## LD12305p (Dmel\CG4115) in Drosophila melanogaster

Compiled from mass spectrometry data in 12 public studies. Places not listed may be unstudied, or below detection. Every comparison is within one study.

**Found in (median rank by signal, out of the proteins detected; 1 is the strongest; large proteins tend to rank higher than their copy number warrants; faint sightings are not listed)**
- trachea [#140 of 700 (1 study)]
- prepupa [#840 of 6900 (1 study)]
- larva [#830 of 5100 (2 studies, 330 to 1300)]
- head [#860 of 5300 (3 studies, 600 to 900)]
- female reproductive tract [#490 of 1700 (1 study)]
- midgut [#690 of 1900 (2 studies, 410 to 960)]
- testis [#1600 of 5700 (1 study)]
- male accessory gland [#940 of 1500 (1 study)]
- flight muscle [#1400 of 2200 (1 study)]

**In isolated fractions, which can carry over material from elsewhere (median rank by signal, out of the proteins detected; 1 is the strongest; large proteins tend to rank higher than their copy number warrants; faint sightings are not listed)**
- brain, mitochondria [#560 of 2000 (1 study)]

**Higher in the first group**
- 0 h RPF vs -4 h RPF — midguts of w1118 Drosophila melanogaster animals — 1.5-fold (n=4)

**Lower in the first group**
- P. entomophila infection (6 h) vs uninfected — dissected guts of adult male Drosophila melanogaster — 1.5-fold (n=5)
- P. entomophila infection (16 h) vs uninfected — dissected guts of adult female Drosophila melanogaster — 1.9-fold (n=5)